Title: GBA (Glucosylceramidase) in Sus scrofa

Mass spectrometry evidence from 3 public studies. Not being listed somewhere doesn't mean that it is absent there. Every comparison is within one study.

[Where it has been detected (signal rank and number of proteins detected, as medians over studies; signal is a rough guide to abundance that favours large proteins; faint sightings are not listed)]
peripheral blood mononuclear cells; rank 620 of 2800 (1 study)
right atrium; rank 1900 of 5200 (1 study)
left atrium; rank 2100 of 5200 (1 study)
proximal colon; rank 1700 of 3500 (1 study)
stomach fundus; rank 1500 of 2400 (1 study)
right ventricle; rank 2400 of 5000 (1 study)
left ventricle; rank 2400 of 5000 (1 study)
duodenum; rank 2400 of 3500 (1 study)

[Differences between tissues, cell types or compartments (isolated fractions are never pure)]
jejunum vs proximal colon, in gastrointestinal mucus of adult pig: 1.4x lower (n=3)